Transcription elongation factor SPT6 homolog (SPT6), Arabidopsis thaliana

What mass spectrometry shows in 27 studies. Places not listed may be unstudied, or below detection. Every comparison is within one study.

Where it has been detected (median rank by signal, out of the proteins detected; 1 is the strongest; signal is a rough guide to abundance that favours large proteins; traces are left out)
- embryo [rank 510 of 1900 (1 study)]
- mature pollen [rank 1500 of 3700 (1 study)]
- seedling [rank 2100 of 4900 (9 studies, middle half 1300 to 2600)]
- root [rank 3100 of 7100 (4 studies, 1900 to 3700)]
- leaf [rank 2200 of 3200 (3 studies, 2000 to 2200)]
- cell suspension culture [rank 2700 of 4800 (1 study)]
- whole plant [rank 3200 of 6500 (3 studies, 3100 to 3500)]
- seed [rank 3900 of 7800 (1 study)]

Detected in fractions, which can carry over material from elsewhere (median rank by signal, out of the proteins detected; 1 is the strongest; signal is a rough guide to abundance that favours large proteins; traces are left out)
- inflorescence, nuclei-enriched extract [rank 420 of 3200 (1 study)]

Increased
- nitrogen starvation vs control with nitrogen, in atg5 knockout [Arabidopsis thaliana plants]: 1.6-fold (n=4)

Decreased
- Cvi-0 vs Col-0, imbibed seeds, monosomal fraction [seeds of Arabidopsis thaliana accession Cvi-0 vs seeds of Arabidopsis thaliana accession Col-0]: 3.8-fold (n=3)
- 72 h white light vs 0 h (etiolated) [whole seedlings of Arabidopsis thaliana Col-0 grown 3 days in the dark]: 2.1-fold (n=3)
- 96 h white light vs 0 h (etiolated) [whole seedlings of Arabidopsis thaliana Col-0 grown 3 days in the dark]: 1.9-fold (n=3)
- carbon starvation vs control with carbon [Arabidopsis thaliana Col-0 plants]: 3.1-fold (n=4)
- nitrogen starvation vs control with nitrogen, in atg8 nine-gene mutant [Arabidopsis thaliana plants]: 1.6-fold (n=4)

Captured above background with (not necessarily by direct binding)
- ACINUS-TurboID vs TurboID-YFP control [streptavidin pull-downs from 10-day-old Arabidopsis thaliana seedlings]: 3.4-fold (n=3)
- PININ-TurboID vs TurboID-YFP control [streptavidin pull-downs from 10-day-old Arabidopsis thaliana seedlings]: 3.4-fold (n=3)
- SR45-TurboID vs TurboID-YFP control [streptavidin pull-downs from 10-day-old Arabidopsis thaliana seedlings]: 3.5-fold (n=3)
- RSB-TurboID pull-down vs YFP-TurboID control [streptavidin pull-downs from biotin-treated Arabidopsis thaliana seedlings expressing TurboID fusions]: 2.3-fold (n=3)
- CHR4 pull-down vs YFP alone [GFP-trap pull-downs from nuclei of Arabidopsis thaliana shoot tissue]: 3.6-fold (n=3)